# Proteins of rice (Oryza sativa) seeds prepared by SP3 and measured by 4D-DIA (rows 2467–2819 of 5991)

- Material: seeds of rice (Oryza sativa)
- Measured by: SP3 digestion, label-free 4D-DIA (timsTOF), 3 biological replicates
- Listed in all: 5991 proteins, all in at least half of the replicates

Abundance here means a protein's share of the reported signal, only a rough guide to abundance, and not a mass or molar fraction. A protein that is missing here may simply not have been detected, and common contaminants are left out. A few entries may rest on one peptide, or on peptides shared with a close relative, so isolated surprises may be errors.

rank,gene,protein id,protein,share (ppm),found in
2467,Os02g0138000,A0A0P0VEM6,Os02g0138000 protein,36,3/3
2468,P0452F04.36,A0A0N7KGD5,DUF6817 domain-containing protein,36,3/3
2469,Os01g0653800,A0A0P0V625,Os01g0653800 protein,36,3/3
2470,Os02g0756800,A0A0P0VQ17,Os02g0756800 protein,36,3/3
2471,Os07g0577300,A0A0P0X844,Os07g0577300 protein,36,3/3
2472,Os05g0455600,A0A5S6RBZ4,PRA1 family protein,36,3/3
2473,CPK28,Q2QX45,Calcium-dependent protein kinase 28,36,3/3
2474,Os02g0576700,Q69JW2,NAP1-related protein 2,36,3/3
2475,Os01g0926400,Q8S1X9,Probable glucuronosyltransferase Os01g0926400,36,3/3
2476,GSTZ5,Q8H8U5,Protein IN2-1 homolog B,36,3/3
2477,Os07g0680000,A3BNG3,Os07g0680000 protein,36,3/3
2478,OsJ_04681,B9EW27,DUF255 domain-containing protein,36,3/3
2479,Os01g0911100,Q5N7W4,DEAD-box ATP-dependent RNA helicase 30,36,3/3
2480,CUTA1,Q109R6,"Protein CutA 1, chloroplastic",36,3/3
2481,Os04g0117100,A3AQB2,"ATP synthase subunit e, mitochondrial",36,3/3
2482,Os03g0836200,A3APH2,Os03g0836200 protein,35,3/3
2483,Os06g0538900,A3BCG9,Os06g0538900 protein,35,3/3
2484,Os04g0381000,B7EY00,Os04g0381000 protein,35,3/3
2485,B3VDJ3,B3VDJ3,Waxy,35,3/3
2486,Os03g0352300,A0A8J8YNT3,Nucleolar protein 56,35,3/3
2487,Os06g0728000,B9FR00,HMGB1,35,3/3
2488,Os09g0123100,A0A0P0XJW7,Cnot10 protein,35,3/3
2489,AAH,Q655X8,Probable allantoate deiminase,35,3/3
2490,EXPA5,Q6ZGU9,Expansin-A5,35,3/3
2491,Os01g0929000,A0A0N7KEC3,Os01g0929000 protein,35,3/3
2492,Os07g0689300,Q69UZ3,"Lon protease homolog, mitochondrial",35,3/3
2493,Os01g0266500,Q7F8F3,MAWD binding protein,35,3/3
2494,OsJ_01574,B9EW67,"cDNA clone:J023095I15, full insert sequence",35,3/3
2495,SCAMP1,Q8H5X5,Secretory carrier-associated membrane protein 1,35,3/3
2496,OJ1008_D08.1,A0A0P0WJB8,GDSL esterase/lipase,35,3/3
2497,Os02g0670500,A0A0P0VMW2,Os02g0670500 protein,35,3/3
2498,OsJ_25559,B9FUV0,Acyl-CoA dehydrogenase IBR3,35,3/3
2499,EXPB4,Q94LR4,Expansin-B4,35,3/3
2500,PAP3,Q7XBW5,"Probable plastid-lipid-associated protein 3, chloroplastic",35,3/3
2501,Os04g0485100,Q7FAG9,Serine/threonine protein phosphatase 2A regulatory subunit,35,3/3
2502,petA,P0C389,Cytochrome f,35,3/3
2503,OsJ_36694,A3CIY6,adenine phosphoribosyltransferase,35,3/3
2504,Os01g0962100,A0A0P0VDA4,Os01g0962100 protein,35,3/3
2505,Os01g0934000,Q0JGA7,Os01g0934000 protein,35,3/3
2506,Os11g0642800,A0A0P0Y4V3,Glutathione synthetase,35,3/3
2507,OsJ_27133,B9G0N4,Uncharacterized protein,35,3/3
2508,Os06g0142700,A3B8A7,Cytochrome c oxidase subunit Vb,35,3/3
2509,Os02g0161200,Q6H7U2,Zinc finger CCCH domain-containing protein 13,35,3/3
2510,Os06g0710700,A0A5S6R8C1,"Benzoyl coenzyme A, benzyl alcohol benzoyl transferase",35,2/3
2511,Os01g0800300,Q7F4M2,Os01g0800300 protein,35,3/3
2512,OsJ_17223,Q75IR9,Receptor-like protein kinase,35,3/3
2513,OJ1361_E02.102,A3BH47,Os07g0177300 protein,35,3/3
2514,PBC1,Q9LST7,Proteasome subunit beta type-3,35,3/3
2515,OsJ_09032,B9F9Y9,HMA domain-containing protein,35,3/3
2516,OJ1742_G01.36-1,A0A0N7KQK1,Monosaccharide transporter,35,3/3
2517,OJ1113_A10.31-2,A0A0N7KQ10,Signal recognition particle receptor,35,3/3
2518,Os03g0411300,A0A5S6R8R1,Expressed protein,35,3/3
2519,OsJ_16830,B9FM21,ABC transporter D family member 1,35,3/3
2520,Os08g0475300,Q6ZDG4,Os08g0475300 protein,35,2/3
2521,Os05g0304400,A0A8J8XKS0,Guanosine nucleotide diphosphate dissociation inhibitor,35,3/3
2522,Os07g0468100,A3BJK2,Glutathione S-transferase,35,3/3
2523,PPOX1,Q9AR38,"Protoporphyrinogen oxidase, chloroplastic",35,3/3
2524,Os02g0255200,A3A565,Small ribosomal subunit protein uS8c,35,3/3
2525,Os12g0601200,B9GE43,Os12g0601200 protein,35,3/3
2526,Os01g0799900,A0A0N7KDW9,Latex-abundant protein,35,3/3
2527,OsJ_00432,B9ESY2,Uncharacterized protein,35,3/3
2528,CARM1,Q7XI75,Probable histone-arginine methyltransferase CARM1,35,3/3
2529,Os08g0114300,A0A0P0XB74,L-gulonolactone oxidase,35,3/3
2530,Os04g0398600,Q7XLG3,Probable glucuronosyltransferase Os04g0398600,35,3/3
2531,CYP78A11,Q7Y1V5,Cytochrome P450 78A11,35,3/3
2532,Os04g0181100,A3ARI5,OSJNBa0027O01.6 protein,35,3/3
2533,RBP-L,Q0J9Y2,RNA-binding protein L,35,3/3
2534,OsJ_20044,B9FRD6,phosphopyruvate hydratase,35,3/3
2535,Os03g0185700,A0A5S6R872,Os03g0185700 protein,35,2/3
2536,Os04g0379900,Q40731,"Stearoyl-[acyl-carrier-protein] 9-desaturase 5, chloroplastic",35,3/3
2537,Os03g0698900,A3ALR1,Acyl-CoA independent ceramide synthase,34,3/3
2538,Os01g0351300,A0A0P0V281,Exocyst complex component,34,3/3
2539,Os05g0108800,P49100,Cytochrome b5,34,3/3
2540,Os06g0699500,Q0D9T7,L-dopachrome isomerase,34,3/3
2541,Os05g0435700,A0A0P0WMU9,3-hydroxyacyl-[acyl-carrier-protein] dehydratase,34,3/3
2542,LOC_Os03g19960,Q10MC7,RNA helicase,34,3/3
2543,OsJ_04198,B9EUU5,"Fructose-1,6-bisphosphatase, cytosolic",34,3/3
2544,Os02g0186200,Q6ZIG7,Os02g0186200 protein,34,3/3
2545,Os10g0322200,Q0IYF8,Glycosyltransferase,34,3/3
2546,CLPB3,Q0E3C8,"Chaperone protein ClpB3, mitochondrial",34,3/3
2547,Os08g0206900,Q6ZJ97,UDP-N-acetylglucosamine diphosphorylase,34,3/3
2548,psaB,P0C358,Photosystem I P700 chlorophyll a apoprotein A2,34,3/3
2549,P0684C02.6-2,A0A8J8YCP2,Os01g0793500 protein,34,3/3
2550,Os12g0538300,A0A8J8YS97,Conserved oligomeric Golgi complex subunit 8,34,3/3
2551,Os04g0470100,B9FFM8,OSJNBa0089K21.1 protein,34,3/3
2552,OsJ_15215,A0A8J8XIB8,Protein-L-isoaspartate O-methyltransferase,34,3/3
2553,Os01g0500900,A0A0P0V2Y9,Tyrosine--tRNA ligase,34,3/3
2554,OsJ_21610,B9FTN1,RRM domain-containing protein,34,3/3
2555,Os04g0450100,A3AUC0,Os04g0450100 protein,34,3/3
2556,Os04g0525600,A0A0N7KJE1,ATP-dependent Clp protease proteolytic subunit,34,3/3
2557,OsJ_08588,B9F3J0,Myosin heavy chain,34,3/3
2558,Os04g0352400,A3ASQ5,peptidylprolyl isomerase,34,3/3
2559,P0705A05.111,Q0J3M3,Iron inhibited ABC transporter 2,34,3/3
2560,OSJNBa0058K23.17,Q7XTT6,OSJNBa0058K23.17 protein,34,3/3
2561,A0A0R7VIM3,A0A0R7VIM3,Cysteine proteinase inhibitor,34,3/3
2562,RIBA2,Q0E079,"Probable bifunctional riboflavin biosynthesis protein RIBA 2, chloroplastic",34,3/3
2563,Os10g0140200,A0A8J8XJ79,Alpha-mannosidase,34,3/3
2564,Os07g0545400,Q6ZL42,Probable histone H2A.2,34,3/3
2565,Os03g0689900,A0A0P0W2C1,Tetratricopeptide repeat protein 38,34,3/3
2566,Os04g0663100,A0A0P0WG85,Os04g0663100 protein,34,3/3
2567,P0686E06.32,Q655R9,Conserved oligomeric Golgi complex subunit 7,34,3/3
2568,OSJNBa0073A21.8-1,A0A0P0VFD7,Cytochrome P450,34,3/3
2569,BGLU30,Q0J0N4,Beta-glucosidase 30,34,3/3
2570,OsJ_32105,A3C6C0,J domain-containing protein,34,3/3
2571,OSJNBa0057M23.139,Q69RZ5,"Phospholipase A2, activating protein",34,3/3
2572,Os05g0549000,B9FHM0,Os05g0549000 protein,34,3/3
2573,Os11g0472500/Os08g0528500,Q2R4J1,GDT1-like protein 3,34,3/3
2574,Os01g0138900,A0A0P0UYG2,Dipeptide epimerase,34,3/3
2575,OsJ_22200,B9FQ97,Uncharacterized protein,34,3/3
2576,Os05g0490700,B9FKW5,Os05g0490700 protein,34,3/3
2577,OsJ_04466,B9EVG3,Uncharacterized protein,34,3/3
2578,Os05g0357800,Q0DIW0,Os05g0357800 protein,34,3/3
2579,OSJNBb0062D12.129-2,A0A0P0X636,MAP4 kinase,34,3/3
2580,OsJ_19548,B9FI48,GB1/RHD3-type G domain-containing protein,34,3/3
2581,Os05g0349200,A0A0P0WL35,AMP deaminase,34,3/3
2582,OsJ_26081,B9FZ51,DNA-directed RNA polymerase subunit,34,3/3
2583,OsJ_08339,B9F2Y1,AD domain-containing protein,34,3/3
2584,Os04g0586500,A3C2P2,OSJNBa0013K16.18 protein,33,3/3
2585,B1157F09.10,Q5ZCR4,SAC domain protein 9,33,3/3
2586,Os01g0749400,B9EZN8,Trehalose 6-phosphate phosphatase,33,3/3
2587,BIP5,Q6Z058,Heat shock 70 kDa protein BIP5,33,3/3
2588,OsJ_00868,B9EU26,Esterase,33,3/3
2589,Os10g0573900,Q0IVF5,60S ribosomal export protein NMD3,33,3/3
2590,OsJ_19597,B9FLP1,glucose-6-phosphate 1-epimerase,33,3/3
2591,Os06g0639500,A3BDX9,Os06g0639500 protein,33,3/3
2592,Os10g0138100,Q7XH05,Probable aldehyde oxidase 1,33,3/3
2593,OsJ_09304,A3ADU2,Protein kinase domain-containing protein,33,3/3
2594,DAO,Q7XKU5,2-oxoglutarate-dependent dioxygenase DAO,33,3/3
2595,Os08g0299000,A0A8J8YB24,Os08g0299000 protein,33,3/3
2596,OSJNBb0021G19.12,A3ANL3,Expressed protein,33,3/3
2597,Os01g0269700,A0A0P0V0T8,Os01g0269700 protein,33,3/3
2598,Os02g0596500,B9F0V5,Os02g0596500 protein,33,3/3
2599,OSJNBa0010D22.27,B9F9H4,DNA helicase,33,3/3
2600,Os06g0219900,A0A0P0WUQ1,Os06g0219900 protein,33,3/3
2601,OsJ_35675,A3CG62,Rubisco LSMT substrate-binding domain-containing protein,33,3/3
2602,OsJ_19692,B9FLT3,BED-type domain-containing protein,33,3/3
2603,P0446G04.43-2,A0A0P0VA09,SelT-like protein,33,3/3
2604,NAC26/NAC20,Q5VNK1,NAC domain-containing protein 26,33,3/3
2605,P0046D03.105,Q69QW0,Os07g0260300 protein,33,3/3
2606,Os12g0630700,A0A8J8XFF3,Os12g0630700 protein,33,3/3
2607,Os11g0147800,A0A8J8Y5B5,Os11g0147800 protein,33,3/3
2608,OsJ_11737,B9F9Q2,Importin N-terminal domain-containing protein,33,3/3
2609,Os12g0225200,Q0IPC0,Os12g0225200 protein,33,3/3
2610,Os04g0533000,Q7XMK8,DEAD-box ATP-dependent RNA helicase 6,33,3/3
2611,Os03g0129300,Q0DVH7,Glyceraldehyde-3-phosphate dehydrogenase,33,3/3
2612,Os02g0822800,Q0DWB1,Acyl-CoA binding protein-like,33,3/3
2613,Os09g0362800,Q6K4E7,Aminopeptidase M1-D,33,3/3
2614,Os01g0716500,Q0JJU3,Embryonic abundant protein-like,33,3/3
2615,Os12g0555200,Q0IMQ1,Os12g0555200 protein,33,3/3
2616,Os08g0250200,A0A0P0XE57,Os08g0250200 protein,33,3/3
2617,OSJNBb0033N16.4,A0A5S6R915,Receptor kinase,33,3/3
2618,Os05g0163700,B9FMM4,Glutaryl-CoA dehydrogenase,33,3/3
2619,LOC_Os12g34070,Q2QPL4,"Mitochondrial ribosomal protein S3, putative, expressed",33,3/3
2620,Os07g0618500,B9FU88,Os07g0618500 protein,33,3/3
2621,Os05g0310800,Q0DJA0,Coatomer subunit delta-1,33,3/3
2622,OJ1012B02.16,Q84QA5,SH3 domain-containing protein,33,3/3
2623,Os09g0515800,A0A0P0XPR3,Os09g0515800 protein,33,3/3
2624,Os01g0914800,B9EVU7,Leaf senescence protein-like,33,2/3
2625,OsJ_11111,A0A8J8YN91,Phospho-2-dehydro-3-deoxyheptonate aldolase,33,3/3
2626,LOC_Os03g36790,A0A5S6R7G1,"Tobamovirus multiplication protein 3, putative, expressed",33,3/3
2627,Os10g0490900,Q9FWU3,Os10g0490900 protein,33,3/3
2628,Os12g0260500,A0A5S6RAJ5,Os12g0260500 protein,33,2/3
2629,Os01g0534900,A0A8J8YEM0,ERD4 protein,33,3/3
2630,OsJ_09158,B9FAF6,Protein kinase domain-containing protein,33,2/3
2631,LOC_Os11g07470,Q2R9V2,Expressed protein,33,3/3
2632,Os01g0978400,Q0JFI6,Cinnamoyl CoA reductase,33,3/3
2633,TPR3,Q10NY2,Protein TPR3,33,3/3
2634,HAK14,Q69RI8,Probable potassium transporter 14,33,3/3
2635,Os06g0498150,A0A0P0WXE4,Os06g0498150 protein,33,3/3
2636,Os01g0748900,A0A0P0V861,Os01g0748900 protein,33,3/3
2637,OsJ_32109,B9G6J9,Methionine aminopeptidase,33,3/3
2638,HIRL1,Q6L4S3,Hypersensitive-induced response protein-like protein 1,32,3/3
2639,Os08g0482700,A0A0P0XH22,Blue copper protein,32,3/3
2640,OsJ_09271,B9FAW7,Exosome complex exonuclease RRP44 homolog A,32,3/3
2641,OsJ_00416,B9ESX6,Aminoacyl-transfer RNA synthetases class-II family profile domain-containing protein,32,3/3
2642,P0492E07.122,B9FWS7,Mitochondrial inner membrane translocating protein-like protein,32,3/3
2643,OsJ_21732,A3BCV5,RRM domain-containing protein,32,3/3
2644,Os05g0561500,B9FLL4,3-deoxy-manno-octulosonate cytidylyltransferase,32,3/3
2645,Os08g0543600,Q0J3Z9,Os08g0543600 protein,32,3/3
2646,Os02g0130600,Q0E489,Os02g0130600 protein,32,3/3
2647,Os03g0197400,A0A8J8XJB3,COP9 signalosome complex subunit 4,32,3/3
2648,Os02g0555000,B9F0J2,GPN-loop GTPase 2,32,3/3
2649,Os01g0168100,A0A9F2ID92,Kinase interacting protein 1-like,32,3/3
2650,Os05g0155300,B9FHF1,Os05g0155300 protein,32,3/3
2651,Os12g0616500,A0A5S6RBQ6,Os12g0616500 protein,32,3/3
2652,OSJNBa0050H14.4,A3AEQ6,Os03g0178300 protein,32,3/3
2653,OsGS3,A0A3G9EDT2,Glutathione synthetase,32,3/3
2654,OsJ_30295,A0A8J8XCL2,PB1 domain-containing protein,32,3/3
2655,OJ1012B02.6,Q0DT81,Os03g0264700 protein,32,3/3
2656,Os02g0234800,B9F4G6,Os02g0234800 protein,32,3/3
2657,Os09g0294000,A0A0P0XLW2,Aspartate kinase-homoserine dehydrogenase,32,3/3
2658,Os02g0105500,A3A280,Calmodulin-binding protein-like,32,3/3
2659,OsJ_08475,B9F342,Peptidase M16C associated domain-containing protein,32,3/3
2660,OsJ_35657,B9GCH8,Sec39 domain-containing protein,32,3/3
2661,LTP110-A,Q2QYL3,Non-specific lipid-transfer protein 3,32,3/3
2662,Os04g0518100,A0A5S6RD74,Phenylalanine ammonia-lyase,32,3/3
2663,Os05g0156700,A0A0P0WIG6,Os05g0156700 protein,32,3/3
2664,Os06g0345200,Q0DCD0,Os06g0345200 protein,32,3/3
2665,OsJ_12146,B9FAN2,Uncharacterized protein,32,3/3
2666,OsJ_09329,B9FAZ1,Uncharacterized protein,32,3/3
2667,URH1,Q6ZJ05,Probable uridine nucleosidase 1,32,3/3
2668,Os07g0456700,A0A0P0X630,"1,4-beta-D xylan xylanohydrolase",32,3/3
2669,Os05g0270200,Q53WN9,Os05g0270200 protein,32,3/3
2670,Os06g0486400,A0A0P0WX74,Os06g0486400 protein,32,3/3
2671,Os04g0118900,B9FD42,OSJNBa0020P07.8 protein,32,3/3
2672,OSJNBb0089A17.20,A0A5S6R752,RRM domain-containing protein,32,3/3
2673,OsJ_09111,A0A8J8XXR8,Uncharacterized protein,32,3/3
2674,Os02g0122000,A3A2K7,Histone deacetylase complex subunit SAP18,32,3/3
2675,Os04g0630800,A0A0P0WF57,Os04g0630800 protein,32,3/3
2676,B1045B05.39-1,A0A0P0XPA6,NADPH oxidoreductase homolog,32,3/3
2677,P0702E04.24-2,A0A0P0XI17,Lipid transfer protein-like,32,3/3
2678,OSJNBa0047E24.19,Q0DNI5,Expressed protein,32,3/3
2679,OsJ_23539,B9FW57,Uncharacterized protein,31,3/3
2680,P0544B02.28,A0A0P0VFJ8,Integrase-type domain-containing protein,31,3/3
2681,Os03g0700400,Q7G794,Putative linoleate 9S-lipoxygenase 3,31,3/3
2682,Os08g0556900,A0A0P0XJA3,Os08g0556900 protein,31,3/3
2683,TRX-X,Q7XKD0,"Thioredoxin X, chloroplastic",31,3/3
2684,EX2,Q657X6,"Protein EXECUTER 2, chloroplastic",31,3/3
2685,Os02g0666800,B9F1J3,Os02g0666800 protein,31,3/3
2686,OsJ_06256,A3A5J9,lactoylglutathione lyase,31,3/3
2687,OsJ_27326,A3BT58,Fe2OG dioxygenase domain-containing protein,31,3/3
2688,OsJ_25548,A0A8J8YI27,HIG1 domain-containing protein,31,3/3
2689,Os08g0474700,Q0J521,Protein transport protein SEC23,31,3/3
2690,Os08g0109900,Q0J8I7,Survival of motor neuron-related-splicing factor 30,31,2/3
2691,Os09g0491676,B7EA34,Os09g0491676 protein,31,3/3
2692,OsJ_25118,B9FU79,VWFA domain-containing protein,31,3/3
2693,Os11g0497000,Q0ISL5,Ubiquitin-like 1-activating enzyme E1A,31,3/3
2694,P0452F10.30-1,A0A0P0V096,Eukaryotic translation initiation factor 3 subunit L,31,3/3
2695,Os01g0645900,A0A8J8Y7K9,Os01g0645900 protein,31,3/3
2696,OsJ_14693,A0A8J8XUG7,Uncharacterized protein,31,3/3
2697,P0492E07.115,A0A0P0X533,CLB1 protein (Calcium-dependent lipid binding) protein,31,3/3
2698,OsJ_18835,B9FJJ1,PWWP domain-containing protein,31,3/3
2699,OsJ_30332,B9G520,"7,8-dihydroneopterin aldolase",31,3/3
2700,Os03g0290900,A0A8J8XKY6,Os03g0290900 protein,31,3/3
2701,Os01g0867800,A0A0P0VAZ5,Os01g0867800 protein,31,3/3
2702,Os01g0271500,A0A0P0V127,NEDD8-activating enzyme E1 catalytic subunit,31,3/3
2703,Os02g0595800,A0A0P0VL58,Eukaryotic translation initiation factor,31,3/3
2704,P0681H07.40,Q67TM6,Large ribosomal subunit protein uL5m,31,3/3
2705,Os03g0700700,Q53RB0,Probable linoleate 9S-lipoxygenase 4,31,3/3
2706,Os04g0480100,B7FAA5,Os04g0480100 protein,31,3/3
2707,Os04g0487200,A0A0P0WC07,OJ991113_30.7 protein,31,3/3
2708,Os05g0306000,A0A0P0WKG4,Os05g0306000 protein,31,3/3
2709,petB,P12123,Cytochrome b6,31,3/3
2710,Os03g0645100,Q10G39,"Pyruvate dehydrogenase E1 component subunit beta-4, chloroplastic",31,3/3
2711,RAG1,Q01883,Seed allergenic protein RAG1,31,3/3
2712,Os10g0177200,A0A8J8XBT0,Os10g0177200 protein,31,3/3
2713,OsJ_20645,B9FS99,C2 domain-containing protein,31,3/3
2714,MTP7,Q9LDU0,Metal tolerance protein 7,31,3/3
2715,OsJ_12761,B9F5Y1,Protein kinase domain-containing protein,31,3/3
2716,Os10g0579100,Q0IVC4,Os10g0579100 protein,31,3/3
2717,Os11g0145400,A0A8J8YSW6,Os11g0145400 protein,31,3/3
2718,OsJ_13374,A3APS4,Uncharacterized protein,31,3/3
2719,GSTF1,O65857,Probable glutathione S-transferase GSTF1,31,3/3
2720,Os04g0465600,A3AUN0,OSJNBb0048E02.12 protein,31,3/3
2721,Os01g0839900,A0A8J8Y991,Os01g0839900 protein,31,3/3
2722,Os06g0168000,B7E3I2,Metaxin,31,3/3
2723,Os03g0253100,Q0DTE7,phosphomevalonate kinase,31,3/3
2724,OsJ_15991,A3AWZ2,RBR-type E3 ubiquitin transferase,31,3/3
2725,Os07g0295800,A0A0P0X4T3,Os07g0295800 protein,31,3/3
2726,Os03g0850400,B9F7L9,Aspartokinase,31,3/3
2727,Os10g0346200,B9G868,Os10g0346200 protein,31,3/3
2728,Os01g0321700,Q0JN73,Protein transport protein SEC23,31,3/3
2729,Os06g0712200,Q0D9K4,Os06g0712200 protein,31,3/3
2730,OsJ_26003,A3BPJ0,NADH:ubiquinone reductase (non-electrogenic),31,3/3
2731,Os02g0812400,A0A0P0VRG0,Translation initiation factor eIF2B subunit epsilon,31,3/3
2732,psbB,P0C364,Photosystem II CP47 reaction center protein,31,3/3
2733,OsJ_04857,A0A8J8YGM8,Peroxidase,30,3/3
2734,B1172G12.17-1,Q69K63,DUF985 domain-containing protein,30,3/3
2735,Os01g0924900,A0A9K3Y847,BRI1-KD interacting protein 112,30,3/3
2736,Os05g0499600,A0A0P0WP67,Glycosyltransferase,30,3/3
2737,MDAR2,Q8S3R2,"Monodehydroascorbate reductase 2, peroxisomal",30,3/3
2738,REP1,Q7F3A8,Cysteine endopeptidase Rep1,30,3/3
2739,Os01g0613300,A0A0P0V577,Os01g0613300 protein,30,3/3
2740,Os04g0636100,A0A5S6RCG5,Hexosyltransferase,30,3/3
2741,OsJ_17111,B9FMF6,DegP2 protease,30,3/3
2742,GWD3,Q2QTC2,"Phosphoglucan, water dikinase, chloroplastic",30,3/3
2743,LSM1,B9FFE2,U6 snRNA-associated Sm-like protein LSm1,30,3/3
2744,OsJ_28236,A3BVM6,Transmembrane 9 superfamily member,30,3/3
2745,Os12g0143900,B9GBV0,Long-chain-fatty-acid--CoA ligase,30,3/3
2746,B1158C05.2-1,A0A0P0V5K1,O-acetyltransferase-like,30,3/3
2747,Os01g0131800,B9EZC5,Signal peptidase complex subunit 3,30,3/3
2748,P0030G11.15,Q6Z6I4,Structural maintenance of chromosomes protein,30,3/3
2749,Os03g0788600,B9F6D6,Expressed protein,30,3/3
2750,Os09g0512700,A0A0P0XQG7,Os09g0512700 protein,30,3/3
2751,Os02g0747500,A0A0P0VPM4,HVA22-like protein,30,3/3
2752,OSJNBb0016H12.27,Q10D76,Vacuolar protein sorting-associated protein 51 homolog,30,3/3
2753,RPN7,Q8W425,26S proteasome non-ATPase regulatory subunit 6,30,3/3
2754,OsJ_06348,B9F544,Uncharacterized protein,30,3/3
2755,PDX12,Q8W3D0,Probable pyridoxal 5'-phosphate synthase subunit PDX1.2,30,3/3
2756,CML13,Q7F0J0,Probable calcium-binding protein CML13,30,3/3
2757,Os01g0574800,A0A0N7KD73,Os01g0574800 protein,30,3/3
2758,OsJ_06610,A3A6I1,Conserved oligomeric Golgi complex subunit 4,30,3/3
2759,OsJ_05377,B9F2Q7,Uncharacterized protein,30,3/3
2760,CSLH1,Q339N5,Cellulose synthase-like protein H1,30,3/3
2761,Os06g0238300,A0A0P0WUZ7,CREG2-protein-like,30,3/3
2762,OsJ_31887,B9G690,Exportin-4,30,3/3
2763,OsJ_08390,A3ABD6,Uncharacterized protein,30,3/3
2764,P0503D09.130,A3BMU7,Os07g0647400 protein,30,3/3
2765,P0567G03.23,A0A0P0WY31,L-ascorbate oxidase,30,3/3
2766,Os02g0111700,A0A0P0VE24,Ribosomal protein L37,30,3/3
2767,P0681F05.115,A0A0P0X709,F-box domain containing protein-like,30,3/3
2768,OsJ_32693,A0A8J8YGC2,Peroxidase,30,3/3
2769,Os04g0662800,B9FCZ2,Os04g0662800 protein,30,3/3
2770,Os09g0532200,A0A5S6R7G7,Harpin-induced family protein-like,30,3/3
2771,SYP121,Q6F3B4,Syntaxin-121,30,3/3
2772,Os07g0170033,Q69LD4,Os07g0170033 protein,30,2/3
2773,MSRA4,Q336R9,"Peptide methionine sulfoxide reductase A4, chloroplastic",30,3/3
2774,Os10g0406800,Q0IXU0,Protein HGH1 homolog,30,3/3
2775,Os07g0206800,A0A0N7KN40,Os07g0206800 protein,30,3/3
2776,Os05g0499500,B7FA11,Os05g0499500 protein,30,3/3
2777,Os04g0270200,A0A0P0W829,OSJNBb0067G11.11 protein,30,3/3
2778,Os12g0564600,Q0IMK4,Os12g0564600 protein,30,3/3
2779,Os02g0465400,A0A0P0VIS3,7-dehydrocholesterol reductase,30,3/3
2780,Os01g0891300,A0A9K3Y7B5,Allyl alcohol dehydrogenase,30,3/3
2781,Os01g0633400,A0A0P0V5L3,Os01g0633400 protein,30,3/3
2782,Os04g0662000,A0A0P0WFX6,Os04g0662000 protein,30,2/3
2783,Os05g0562300,B9FI44,"'putative heat shock protein, hsp40",30,3/3
2784,OsJ_19009,B9FKV6,FAD-binding FR-type domain-containing protein,30,3/3
2785,B1130G10.20,A0A0P0WPG1,Cyclic phosphodiesterase,30,3/3
2786,IPP,Q0DYB1,Soluble inorganic pyrophosphatase,30,3/3
2787,Os03g0425200,B9F944,Inosine-uridine preferring nucleoside hydrolase,30,3/3
2788,OsJ_16326,A3AXT8,MICOS complex subunit MIC60,29,3/3
2789,AMPD,Q84NP7,Probable AMP deaminase,29,3/3
2790,Os12g0152700,B9GBX3,ACT domain-containing protein ACR,29,3/3
2791,OJ1349_D05.117,A0A0P0XBR1,Os08g0152600 protein,29,3/3
2792,Os12g0555000,A3CIB9,Os12g0555000 protein,29,3/3
2793,OsJ_32408,B9G6X7,Flavin-containing monooxygenase,29,3/3
2794,Os04g0640700,Q0J9N5,OSJNBb0079B02.3 protein,29,3/3
2795,Os01g0859400,Q5N7C8,Os01g0859400 protein,29,3/3
2796,Os09g0132600,A3BW95,Os09g0132600 protein,29,3/3
2797,OSJNBa0027J18.20,A0A0P0W2N0,Endoplasmic reticulum oxidoreductin,29,3/3
2798,Os01g0614900,A0A0P0V595,Ubiquitin-like modifier-activating enzyme ATG7,29,3/3
2799,Os09g0297000,Q69TB1,"Ferrochelatase-1, chloroplastic",29,3/3
2800,Os01g0281400,Q0JNK5,Coatomer subunit beta-2,29,3/3
2801,Os01g0761400,A2ZY24,Nitrite transporter,29,3/3
2802,Os11g0595200,A3CCV7,Os11g0595200 protein,29,3/3
2803,Os01g0776600,A0A8J8XSL5,Purple acid phosphatase,29,2/3
2804,OsJ_05928,B9F4C0,RRM domain-containing protein,29,3/3
2805,Os06g0507001,Q654C3,Os06g0507001 protein,29,3/3
2806,Os01g0589100,A0A8J8YJW2,Os01g0589100 protein,29,3/3
2807,P0432C03.25-1,A0A8J8YN65,Os01g0941800 protein,29,3/3
2808,OsJ_06342,A3A5T3,mRNA decay factor PAT1 domain-containing protein,29,3/3
2809,Os10g0154000,A0A8J8XKM5,Os10g0154000 protein,29,3/3
2810,RBP-P,Q9LJ04,RNA-binding protein P,29,3/3
2811,OsJ_21706,B9FTS9,EF-hand domain-containing protein,29,3/3
2812,Os12g0105700,Q0IQR2,Os12g0105700 protein,29,3/3
2813,P0031D11.27,A0A979HKG2,C2H2 zinc finger protein,29,3/3
2814,Os06g0215400,A0A0P0WUJ4,Aminopeptidase C,29,3/3
2815,LOC_Os12g43590,Q2QLR3,Pyridine nucleotide-disulfide oxidoreductase domain-containing protein 2,29,3/3
2816,Os01g0155400,A0A0P0UYD8,Os01g0155400 protein,29,3/3
2817,OsJ_10224,A0A8J8XD07,Late embryogenesis abundant protein LEA-2 subgroup domain-containing protein,29,3/3
2818,OsJ_07384,A3A8P2,Uncharacterized protein,29,3/3
2819,OsJ_09133,B9FAE3,Folylpolyglutamate synthase,29,3/3